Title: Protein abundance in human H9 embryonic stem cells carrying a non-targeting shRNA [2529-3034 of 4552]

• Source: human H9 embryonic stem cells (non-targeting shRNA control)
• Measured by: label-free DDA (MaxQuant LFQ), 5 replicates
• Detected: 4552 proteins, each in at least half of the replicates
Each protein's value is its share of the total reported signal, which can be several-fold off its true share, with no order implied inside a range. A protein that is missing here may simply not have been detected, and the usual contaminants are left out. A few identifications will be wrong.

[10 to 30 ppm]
• A0A024R5Q6
• ABI2, Abl interactor 2
• ABRAXAS2, BRISC complex subunit Abraxas 2
• ACAA1, 3-ketoacyl-CoA thiolase, peroxisomal
• ACTR10, Actin-related protein 10
• ADISSP, Adipose-secreted signaling protein
• ADPRS, ADP-ribosylhydrolase ARH3
• AGFG1, Arf-GAP domain and FG repeat-containing protein 1
• AGO1, Protein argonaute-1
• AIDA, Axin interactor, dorsalization-associated protein
• AKAP17A, A-kinase anchor protein 17A
• AKT1S1, Proline-rich AKT1 substrate 1
• ALDH3A2, Aldehyde dehydrogenase family 3 member A2
• AMDHD2, N-acetylglucosamine-6-phosphate deacetylase
• ANKHD1, Ankyrin repeat and KH domain-containing protein 1
• ANKRD28, Serine/threonine-protein phosphatase 6 regulatory ankyrin repeat subunit A
• ANKZF1, tRNA endonuclease ANKZF1
• ANXA4, Annexin A4
• AP1B1, AP-1 complex subunit beta-1
• AP1S2, AP-1 complex subunit sigma-2
• APMAP, Adipocyte plasma membrane-associated protein
• APOBEC3B, DNA dC->dU-editing enzyme APOBEC-3B
• ARFGEF3, Brefeldin A-inhibited guanine nucleotide-exchange protein 3
• ARG2, Arginase-2, mitochondrial
• ARHGAP12, Rho GTPase-activating protein 12
• ARHGEF10, Rho guanine nucleotide exchange factor 10
• ARHGEF16, Rho guanine nucleotide exchange factor 16
• ARHGEF40, Rho guanine nucleotide exchange factor 40
• ARID1B, AT-rich interactive domain-containing protein 1B
• ARIH1, E3 ubiquitin-protein ligase ARIH1
• ARIH2, E3 ubiquitin-protein ligase ARIH2
• ARL2, ADP-ribosylation factor-like protein 2
• ARMC1, Armadillo repeat-containing protein 1
• ARMCX1, Armadillo repeat-containing X-linked protein 1
• AS3MT, Arsenite methyltransferase
• ASF1B, Histone chaperone ASF1B
• ASPSCR1, Tether containing UBX domain for GLUT4
• ATAD1, Outer mitochondrial transmembrane helix translocase
• ATG7, Ubiquitin-like modifier-activating enzyme ATG7
• ATM, Serine-protein kinase ATM
• ATP1B3, Sodium/potassium-transporting ATPase subunit beta-3
• ATP2C1, Calcium-transporting ATPase type 2C member 1
• ATP6V0A1, V-type proton ATPase 116 kDa subunit a 1
• AURKA, Aurora kinase A
• B7Z4Q0, ADP-ribosylation factor GTPase-activating protein 3
• BABAM1, BRISC and BRCA1-A complex member 1
• BABAM2, BRISC and BRCA1-A complex member 2
• BAG3, BAG family molecular chaperone regulator 3
• BAIAP2L1, BAR/IMD domain-containing adapter protein 2-like 1
• BCKDHB, 2-oxoisovalerate dehydrogenase subunit beta, mitochondrial
• BCKDK, Branched-chain alpha-ketoacid dehydrogenase kinase
• BCL10, B-cell lymphoma/leukemia 10
• BCR, Breakpoint cluster region protein
• BIN1, Myc box-dependent-interacting protein 1
• BOD1, Biorientation of chromosomes in cell division protein 1
• BRD1, Bromodomain-containing protein 1
• BRD2, Bromodomain-containing protein 2
• BRD7, Bromodomain-containing protein 7
• BUB1, Mitotic checkpoint serine/threonine-protein kinase BUB1
• C8orf33, UPF0488 protein C8orf33
• CAMK2D, Calcium/calmodulin-dependent protein kinase type II subunit delta
• CAMSAP3, Calmodulin-regulated spectrin-associated protein 3
• CAPN15, Calpain-15
• CAPN2, Calpain-2 catalytic subunit
• CARS2, Probable cysteine--tRNA ligase, mitochondrial
• CC2D1A, Coiled-coil and C2 domain-containing protein 1A
• CCDC97, Coiled-coil domain-containing protein 97
• CCZ1/CCZ1B, Vacuolar fusion protein CCZ1 homolog
• CDC16, Cell division cycle protein 16 homolog
• CDC23, Cell division cycle protein 23 homolog
• CDC34, Ubiquitin-conjugating enzyme E2 R1
• CDC40, Pre-mRNA-processing factor 17
• CDKAL1, Threonylcarbamoyladenosine tRNA methylthiotransferase
• CDKN2AIP, CDKN2A-interacting protein
• CENPVL1, Centromere protein V-like protein 1
• CGGBP1, CGG triplet repeat-binding protein 1
• CGNL1, Cingulin-like protein 1
• CHCHD2/CHCHD2P9, Coiled-coil-helix-coiled-coil-helix domain-containing protein 2
• CHD7, Chromodomain-helicase-DNA-binding protein 7
• CHMP7, Charged multivesicular body protein 7
• CHRAC1, Chromatin accessibility complex protein 1
• CHTF18, Chromosome transmission fidelity protein 18 homolog
• CISD1, CDGSH iron-sulfur domain-containing protein 1
• CLTB, Clathrin light chain B
• CMBL, Carboxymethylenebutenolidase homolog
• CMC2, COX assembly mitochondrial protein 2 homolog
• CMSS1, Protein CMSS1
• CMTR1, Cap-specific mRNA (nucleoside-2'-O-)-methyltransferase 1
• CNOT7, CCR4-NOT transcription complex subunit 7
• COASY, Bifunctional coenzyme A synthase
• COG4, Conserved oligomeric Golgi complex subunit 4
• COIL, Coilin
• COL6A1, Collagen alpha-1(VI) chain
• COLGALT1, Procollagen galactosyltransferase 1
• COMMD9, COMM domain-containing protein 9
• COX20, Cytochrome c oxidase assembly protein COX20, mitochondrial
• COX6C, Cytochrome c oxidase subunit 6C
• CPSF4, Cleavage and polyadenylation specificity factor subunit 4
• CREBBP, CREB-binding protein
• CSTB, Cystatin-B
• CUL4B, Cullin-4B
• CWF19L1, CWF19-like protein 1
• CYCS, Cytochrome c
• DARS2, Aspartate--tRNA ligase, mitochondrial
• DBR1, Lariat debranching enzyme
• DCK, Deoxycytidine kinase
• DCTD, Deoxycytidylate deaminase
• DCUN1D1, DCN1-like protein 1
• DCUN1D5, DCN1-like protein 5
• DCX, Neuronal migration protein doublecortin
• DDRGK1, DDRGK domain-containing protein 1
• DDX19B, ATP-dependent RNA helicase DDX19B
• DDX24, ATP-dependent RNA helicase DDX24
• DDX52, Probable ATP-dependent RNA helicase DDX52
• DHRS4, Dehydrogenase/reductase SDR family member 4
• DHX8, ATP-dependent RNA helicase DHX8
• DIABLO, Diablo IAP-binding mitochondrial protein
• DIAPH2, Protein diaphanous homolog 2
• DIMT1, Dimethyladenosine transferase
• DIS3L2, DIS3-like exonuclease 2
• DLG1, Disks large homolog 1
• DLGAP4, Disks large-associated protein 4
• DMD, Dystrophin
• DNAJB6, DnaJ homolog subfamily B member 6
• DNAJC10, DnaJ homolog subfamily C member 10
• DNAJC11, DnaJ homolog subfamily C member 11
• DNAJC13, DnaJ homolog subfamily C member 13
• DNAJC3, DnaJ homolog subfamily C member 3
• DNPEP, Aspartyl aminopeptidase
• DOHH, Deoxyhypusine hydroxylase
• DRAP1, Dr1-associated corepressor
• DUSP3, Dual specificity protein phosphatase 3
• ECD, Protein ecdysoneless homolog
• EDRF1, Erythroid differentiation-related factor 1
• EEF1A2, Elongation factor 1-alpha 2
• EIF2B4, Translation initiation factor eIF2B subunit delta
• EIF4EBP2, Eukaryotic translation initiation factor 4E-binding protein 2
• EIF4G3, Eukaryotic translation initiation factor 4 gamma 3
• ELP3, Elongator complex protein 3
• EMC1, ER membrane protein complex subunit 1
• EMC2, ER membrane protein complex subunit 2
• EPS15L1, Epidermal growth factor receptor substrate 15-like 1
• ERO1A, ERO1-like protein alpha
• EXOC1, Exocyst complex component 1
• EXOC6B, Exocyst complex component 6B
• EXOC8, Exocyst complex component 8
• FAF2, FAS-associated factor 2
• FAHD2A/FAHD2B, Oxaloacetate tautomerase FAHD2A, mitochondrial
• FBXO22, F-box only protein 22
• FBXO30, F-box only protein 30
• FGFBP3, Fibroblast growth factor-binding protein 3
• FHL3, Four and a half LIM domains protein 3
• FNTA, Protein farnesyltransferase/geranylgeranyltransferase type-1 subunit alpha
• FREM2, FRAS1-related extracellular matrix protein 2
• FSD1, Fibronectin type III and SPRY domain-containing protein 1
• FXR2, RNA-binding protein FXR2
• GADD45GIP1, Large ribosomal subunit protein mL64
• GALNT2, Polypeptide N-acetylgalactosaminyltransferase 2
• GALNT7, N-acetylgalactosaminyltransferase 7
• GBA1, Lysosomal acid glucosylceramidase
• GCA, Grancalcin
• GCLC, Glutamate--cysteine ligase catalytic subunit
• GET4, Golgi to ER traffic protein 4 homolog
• GINS3, DNA replication complex GINS protein PSF3
• GIPC1, PDZ domain-containing protein GIPC1
• GLS, Glutaminase kidney isoform, mitochondrial
• GNA11, Guanine nucleotide-binding protein subunit alpha-11
• GNAO1, Guanine nucleotide-binding protein G(o) subunit alpha
• GNAQ, Guanine nucleotide-binding protein G(q) subunit alpha
• GORASP2, Golgi reassembly-stacking protein 2
• GOSR1, Golgi SNAP receptor complex member 1
• GPD1L, Glycerol-3-phosphate dehydrogenase 1-like protein
• GPN1, GPN-loop GTPase 1
• GPT2, Alanine aminotransferase 2
• GRB7, Growth factor receptor-bound protein 7
• GRN, Progranulin
• GSKIP, GSK3B-interacting protein
• GSTZ1, Maleylacetoacetate isomerase
• GTF2B, Transcription initiation factor IIB
• GTF2E2, Transcription initiation factor IIE subunit beta
• GTF3C2, General transcription factor 3C polypeptide 2
• GTSE1, G2 and S phase-expressed protein 1
• GUF1, Translation factor GUF1, mitochondrial
• H2AX, Histone H2AX
• HAGH, Hydroxyacylglutathione hydrolase, mitochondrial
• HAUS1, HAUS augmin-like complex subunit 1
• HDAC7, Histone deacetylase 7
• HDDC2, 5'-deoxynucleotidase HDDC2
• HDHD2, Haloacid dehalogenase-like hydrolase domain-containing protein 2
• HDHD5, Haloacid dehalogenase-like hydrolase domain-containing 5
• HEATR3, HEAT repeat-containing protein 3
• HEBP1, Heme-binding protein 1
• HEBP2, Heme-binding protein 2
• HEXIM1, Protein HEXIM1
• HIBADH, 3-hydroxyisobutyrate dehydrogenase, mitochondrial
• HINT2, Adenosine 5'-monophosphoramidase HINT2
• HMGN5, High mobility group nucleosome-binding domain-containing protein 5
• HSPE1-MOB4, 10 kDa heat shock protein, mitochondrial
• HYPK, Huntingtin-interacting protein K
• HZGJ, Dynein axonemal assembly factor 10
• IDH3B, Isocitrate dehydrogenase [NAD] subunit beta, mitochondrial
• IDO1, Indoleamine 2,3-dioxygenase 1
• IFT25, Intraflagellar transport protein 25 homolog
• IMPDH1, Inosine-5'-monophosphate dehydrogenase 1
• INCENP, Inner centromere protein
• INF2, Inverted formin-2
• INPP5F, Phosphatidylinositide phosphatase SAC2
• INTS2, Integrator complex subunit 2
• INTS5, Integrator complex subunit 5
• INTS7, Integrator complex subunit 7
• IPO8, Importin-8
• IQGAP2, Ras GTPase-activating-like protein IQGAP2
• IRF2BP1, Interferon regulatory factor 2-binding protein 1
• ISCA2, Iron-sulfur cluster assembly 2 homolog, mitochondrial
• ISCU, Iron-sulfur cluster assembly enzyme ISCU
• ISY1, Pre-mRNA-splicing factor ISY1 homolog
• ITGAV, Integrin alpha-V
• KAT7, Histone acetyltransferase KAT7
• KCTD14, BTB/POZ domain-containing protein KCTD14
• KIF13B, Kinesin-like protein KIF13B
• KIF21A, Kinesin-like protein KIF21A
• KLC2, Kinesin light chain 2
• KLC4, Kinesin light chain 4
• KRR1, KRR1 small subunit processome component homolog
• LEO1, RNA polymerase-associated protein LEO1
• LGALS3BP, Galectin-3-binding protein
• LGMN, Legumain
• LIMS1/LIMS2, LIM and senescent cell antigen-like-containing domain protein 1
• LLGL2, LLGL scribble cell polarity complex component 2
• LLPH, Protein LLP homolog
• LMAN1, Protein ERGIC-53
• LOC400499, Vitellogenin domain-containing protein
• LRRC41, Leucine-rich repeat-containing protein 41
• LRSAM1, E3 ubiquitin-protein ligase LRSAM1
• LRWD1, Leucine-rich repeat and WD repeat-containing protein 1
• MAGED1, Melanoma-associated antigen D1
• MAIP1, m-AAA protease-interacting protein 1, mitochondrial
• MAN2C1, Alpha-mannosidase 2C1
• MAP2K4, Dual specificity mitogen-activated protein kinase kinase 4
• MAP3K7, Mitogen-activated protein kinase kinase kinase 7
• MAP4K3, Mitogen-activated protein kinase kinase kinase kinase 3
• MBD1, Methyl-CpG-binding domain protein 1
• MDC1, Mediator of DNA damage checkpoint protein 1
• MEA1, Male-enhanced antigen 1
• MED1, Mediator of RNA polymerase II transcription subunit 1
• MED11, Mediator of RNA polymerase II transcription subunit 11
• MED18, Mediator of RNA polymerase II transcription subunit 18
• MED22, Mediator of RNA polymerase II transcription subunit 22
• METTL1, tRNA (guanine-N(7)-)-methyltransferase
• METTL16, RNA N(6)-adenosine-methyltransferase METTL16
• MIA2, Melanoma inhibitory activity protein 2
• MIA3, Transport and Golgi organization protein 1 homolog
• MID1IP1, Mid1-interacting protein 1
• MINPP1, Multiple inositol polyphosphate phosphatase 1
• MIOS, GATOR2 complex protein MIOS
• MLF2, Myeloid leukemia factor 2
• MMUT, Methylmalonyl-CoA mutase, mitochondrial
• MPG, DNA-3-methyladenine glycosylase
• MPI, Mannose-6-phosphate isomerase
• MRFAP1/MRFAP1L1, MORF4 family-associated protein 1
• MRPL1, Large ribosomal subunit protein uL1m
• MRPL2, Large ribosomal subunit protein uL2m
• MRPL20, Large ribosomal subunit protein bL20m
• MRPL21, Large ribosomal subunit protein bL21m
• MRPL22, Large ribosomal subunit protein uL22m
• MRPL23, Large ribosomal subunit protein uL23m
• MRPL24, Large ribosomal subunit protein uL24m
• MRPL28, Large ribosomal subunit protein bL28m
• MRPL32, Large ribosomal subunit protein bL32m
• MRPL37, Large ribosomal subunit protein mL37
• MRPL38, Large ribosomal subunit protein mL38
• MRPL4, Large ribosomal subunit protein uL4m
• MRPL43, Large ribosomal subunit protein mL43
• MRPL49, Large ribosomal subunit protein mL49
• MRPL50, Large ribosomal subunit protein mL50
• MRPS14, Small ribosomal subunit protein uS14m
• MRPS18A, Large ribosomal subunit protein mL66
• MRPS18B, Small ribosomal subunit protein mS40
• MRPS31, Small ribosomal subunit protein mS31
• MRPS6, Small ribosomal subunit protein bS6m
• MRPS7, Small ribosomal subunit protein uS7m
• MT1F, Metallothionein-1F
• MT1H, Metallothionein-1H
• MTCH1, Mitochondrial carrier homolog 1
• MTDH, Protein LYRIC
• MTOR, Serine/threonine-protein kinase mTOR
• MYO18A, Unconventional myosin-XVIIIa
• MYO1E, Unconventional myosin-Ie
• NAA40, N-alpha-acetyltransferase 40
• NBN, Nibrin
• NCLN, BOS complex subunit NCLN
• NDRG3, Protein NDRG3
• NDUFA2, NADH dehydrogenase [ubiquinone] 1 alpha subcomplex subunit 2
• NDUFA8, NADH dehydrogenase [ubiquinone] 1 alpha subcomplex subunit 8
• NDUFB4, NADH dehydrogenase [ubiquinone] 1 beta subcomplex subunit 4
• NDUFV2, NADH dehydrogenase [ubiquinone] flavoprotein 2, mitochondrial
• NECTIN2, Nectin-2
• NELFCD, Negative elongation factor C/D
• NFS1, Cysteine desulfurase
• NFYC, Nuclear transcription factor Y subunit gamma
• NGDN, Neuroguidin
• NIBAN2, Protein Niban 2
• NIP7, 60S ribosome subunit biogenesis protein NIP7 homolog
• NIT2, Omega-amidase NIT2
• NKTR, NK-tumor recognition protein
• NLRX1, NLR family member X1
• NME7, Nucleoside diphosphate kinase homolog 7
• NNT, NAD(P) transhydrogenase, mitochondrial
• NOP9, Nucleolar protein 9
• NSUN5, 28S rRNA (cytosine-C(5))-methyltransferase
• NUBP1, Cytosolic Fe-S cluster assembly factor NUBP1
• NUDCD3, NudC domain-containing protein 3
• NUMB, Protein numb homolog
• NVL, Nuclear valosin-containing protein-like
• OGFOD1, Prolyl 3-hydroxylase OGFOD1
• OGFR, Opioid growth factor receptor
• ORC4, Origin recognition complex subunit 4
• ORC5, Origin recognition complex subunit 5
• OSGEP, tRNA N6-adenosine threonylcarbamoyltransferase
• OTUD6B, Deubiquitinase OTUD6B
• P3H3, Prolyl 3-hydroxylase 3
• PAAF1, Proteasomal ATPase-associated factor 1
• PALLD, Palladin
• PANK4, 4'-phosphopantetheine phosphatase
• PATL1, Protein PAT1 homolog 1
• PCYOX1, Prenylcysteine oxidase 1
• PDCD2L, Programmed cell death protein 2-like
• PDCD4, Programmed cell death protein 4
• PDCL3, Phosducin-like protein 3
• PDK3, [Pyruvate dehydrogenase (acetyl-transferring)] kinase isozyme 3, mitochondrial
• PDPR, Pyruvate dehydrogenase phosphatase regulatory subunit, mitochondrial
• PDS5B, Sister chromatid cohesion protein PDS5 homolog B
• PEA15, Astrocytic phosphoprotein PEA-15
• PEX19, Peroxisomal biogenesis factor 19
• PFDN4, Prefoldin subunit 4
• PGRMC1, Membrane-associated progesterone receptor component 1
• PHAX, Phosphorylated adapter RNA export protein
• PHF23, PHD finger protein 23
• PIK3R4, Phosphoinositide 3-kinase regulatory subunit 4
• PIMREG, Protein PIMREG
• PIP4K2A, Phosphatidylinositol 5-phosphate 4-kinase type-2 alpha
• PIR, Pirin
• PLOD3, Multifunctional procollagen lysine hydroxylase and glycosyltransferase LH3
• PLRG1, Pleiotropic regulator 1
• PNO1, RNA-binding protein PNO1
• POLB, DNA polymerase beta
• POLD3, DNA polymerase delta subunit 3
• POLR1B, DNA-directed RNA polymerase I subunit RPA2
• POLR1G, DNA-directed RNA polymerase I subunit RPA34
• POLR2D, DNA-directed RNA polymerase II subunit RPB4
• POLR2F, DNA-directed RNA polymerases I, II, and III subunit RPABC2
• POLR2G, DNA-directed RNA polymerase II subunit RPB7
• POLR2I, DNA-directed RNA polymerase II subunit RPB9
• POLR2K, DNA-directed RNA polymerases I, II, and III subunit RPABC4
• POLR3A, DNA-directed RNA polymerase III subunit RPC1
• POU2F1/POU2F3/POU2F2, POU domain, class 2, transcription factor 1
• PPAN, Suppressor of SWI4 1 homolog
• PPFIA1, Liprin-alpha-1
• PPIL2, RING-type E3 ubiquitin-protein ligase PPIL2
• PPL, Periplakin
• PPM1F, Protein phosphatase 1F
• PPP2CB, Serine/threonine-protein phosphatase 2A catalytic subunit beta isoform
• PPP4R1, Serine/threonine-protein phosphatase 4 regulatory subunit 1
• PPP6R1, Serine/threonine-protein phosphatase 6 regulatory subunit 1
• PRCC, Proline-rich protein PRCC
• PREPL, Prolyl endopeptidase-like
• PRKAR2B, cAMP-dependent protein kinase type II-beta regulatory subunit
• PRKCD, Protein kinase C delta type
• PRRC2B, Protein PRRC2B
• PSME4, Proteasome activator complex subunit 4
• PSMG2, Proteasome assembly chaperone 2
• PTPRF, Receptor-type tyrosine-protein phosphatase F
• PTPRZ1, Receptor-type tyrosine-protein phosphatase zeta
• PTRH2, Peptidyl-tRNA hydrolase 2, mitochondrial
• PURB, Transcriptional regulator protein Pur-beta
• Q86U75
• QSER1, Glutamine and serine-rich protein 1
• RAB21, Ras-related protein Rab-21
• RAB34, Ras-related protein Rab-34
• RAB39A, Ras-related protein Rab-39A
• RABGAP1, Rab GTPase-activating protein 1
• RABGGTA, Geranylgeranyl transferase type-2 subunit alpha
• RABGGTB, Geranylgeranyl transferase type-2 subunit beta
• RABL6, Rab-like protein 6
• RAD51, DNA repair protein RAD51 homolog 1
• RANBP9, Ran-binding protein 9
• RBM12B, RNA-binding protein 12B
• RBM19, Probable RNA-binding protein 19
• RBM42, RNA-binding protein 42
• RBM6, RNA-binding protein 6
• RCHY1, RING finger and CHY zinc finger domain-containing protein 1
• RCL1, RNA 3'-terminal phosphate cyclase-like protein
• RELCH, RAB11-binding protein RELCH
• RGPD3, RanBP2-like and GRIP domain-containing protein 3
• RIOK1, Serine/threonine-protein kinase RIO1
• RIOK2, Serine/threonine-protein kinase RIO2
• RIOX1, Ribosomal oxygenase 1
• RNF126, E3 ubiquitin-protein ligase RNF126
• RNF138, E3 ubiquitin-protein ligase RNF138
• RNF181, E3 ubiquitin-protein ligase RNF181
• RNF213, E3 ubiquitin-protein ligase RNF213
• ROR1, Inactive tyrosine-protein kinase transmembrane receptor ROR1
• RPL26L1, Ribosomal protein uL24-like
• RSU1, Ras suppressor protein 1
• RTF2, Replication termination factor 2
• RTKN, Rhotekin
• S100A4, Protein S100-A4
• SAP130, Histone deacetylase complex subunit SAP130
• SAP30BP, SAP30-binding protein
• SCLY, Selenocysteine lyase
• SEC24A, Protein transport protein Sec24A
• SEC24B, Protein transport protein Sec24B
• SERPINB6, Serpin B6
• SHC1, SHC-transforming protein 1
• SINHCAF, SIN3-HDAC complex-associated factor
• SIRT1, NAD-dependent protein deacetylase sirtuin-1
• SKA1, SKA complex subunit 1
• SLC25A22, Mitochondrial glutamate carrier 1
• SMAP1, Stromal membrane-associated protein 1
• SMARCA1, SWI/SNF-related matrix-associated actin-dependent regulator of chromatin subfamily A member 1
• SMARCC2, SWI/SNF complex subunit SMARCC2
• SMARCD2, SWI/SNF-related matrix-associated actin-dependent regulator of chromatin subfamily D member 2
• SMG8, Nonsense-mediated mRNA decay factor SMG8
• SNAP29, Synaptosomal-associated protein 29
• SNCA, Alpha-synuclein
• SNX4, Sorting nexin-4
• SNX9, Sorting nexin-9
• SPAG5, Sperm-associated antigen 5
• SPINT2, Kunitz-type protease inhibitor 2
• SPOUT1, 28S rRNA (uridine-N(3))-methyltransferase
• SPTLC2, Serine palmitoyltransferase 2
• SRGAP2, SLIT-ROBO Rho GTPase-activating protein 2
• SS18, Protein SSXT
• SSBP1, Single-stranded DNA-binding protein, mitochondrial
• STAM, Signal transducing adapter molecule 1
• STAMBP, STAM-binding protein
• STAT2, Signal transducer and activator of transcription 2
• STAT5B, Signal transducer and activator of transcription 5B
• STK24, Serine/threonine-protein kinase 24
• STK4, Serine/threonine-protein kinase 4
• STRN, Striatin
• STT3A, Dolichyl-diphosphooligosaccharide--protein glycosyltransferase subunit STT3A
• STXBP1, Syntaxin-binding protein 1
• SZRD1, SUZ RNA-binding domain-containing
• TAF6, Transcription initiation factor TFIID subunit 6
• TARBP2, RISC-loading complex subunit TARBP2
• TBC1D13, TBC1 domain family member 13
• TCF25, Ribosome quality control complex subunit TCF25
• TFIP11, Tuftelin-interacting protein 11
• THOC6, THO complex subunit 6
• TIMM10, Mitochondrial import inner membrane translocase subunit Tim10
• TK1, Thymidine kinase, cytosolic
• TLK2, Serine/threonine-protein kinase tousled-like 2
• TM9SF2, Transmembrane 9 superfamily member 2
• TM9SF3, Transmembrane 9 superfamily member 3
• TMED7, Transmembrane emp24 domain-containing protein 7
• TMED9, Transmembrane emp24 domain-containing protein 9
• TOE1, Target of EGR1 protein 1
• TOLLIP, Toll-interacting protein
• TOM1, Target of Myb1 membrane trafficking protein
• TOMM20, Mitochondrial import receptor subunit TOM20 homolog
• TOMM22, Mitochondrial import receptor subunit TOM22 homolog
• TRIM2, Tripartite motif-containing protein 2
• TRIM65, E3 ubiquitin-protein ligase TRIM65
• TRIP10, Cdc42-interacting protein 4
• TRMT1L, tRNA (guanine(27)-N(2))-dimethyltransferase
• TRNT1, CCA tRNA nucleotidyltransferase 1, mitochondrial
• TRRAP, Transformation/transcription domain-associated protein
• TRUB1, Pseudouridylate synthase TRUB1
• TSC2, Tuberin
• TST, Thiosulfate sulfurtransferase
• TTC4, Tetratricopeptide repeat protein 4
• TTC9C, Tetratricopeptide repeat protein 9C
• TTI1, TELO2-interacting protein 1 homolog
• TTI2, TELO2-interacting protein 2
• TUBGCP2, Gamma-tubulin complex component 2
• TUT4, Terminal uridylyltransferase 4
• UBE2G2, Ubiquitin-conjugating enzyme E2 G2
• UBE2S, Ubiquitin-conjugating enzyme E2 S
• UBQLN2, Ubiquilin-2
• UBR1, E3 ubiquitin-protein ligase UBR1
• UNC119B, Protein unc-119 homolog B
• UPF2, Regulator of nonsense transcripts 2
• USP8, Ubiquitin carboxyl-terminal hydrolase 8
• UTP3, Something about silencing protein 10
• UTRN, Utrophin
• VAMP3, Vesicle-associated membrane protein 3
• VAMP8, Vesicle-associated membrane protein 8
• VDAC3, Non-selective voltage-gated ion channel VDAC3
• VIL1, Villin-1
• VPS18, Vacuolar protein sorting-associated protein 18 homolog
• VPS28, Vacuolar protein sorting-associated protein 28 homolog
• VPS36, Vacuolar protein-sorting-associated protein 36
• WASF2, Actin-binding protein WASF2
• WASHC4, WASH complex subunit 4
• WASL, Actin nucleation-promoting factor WASL
• WDR11, WD repeat-containing protein 11
• WDR44, WD repeat-containing protein 44
• ZC3H13, Zinc finger CCCH domain-containing protein 13
• ZFPL1, Zinc finger protein-like 1
• ZNF622, Cytoplasmic 60S subunit biogenesis factor ZNF622
• ZNF687, Zinc finger protein 687
• ZNF787, Zinc finger protein 787
• ZNG1B/ZNG1C/ZNG1E/…, Zinc-regulated GTPase metalloprotein activator 1B
• ZNRD2, Protein ZNRD2
• ZWILCH, Protein zwilch homolog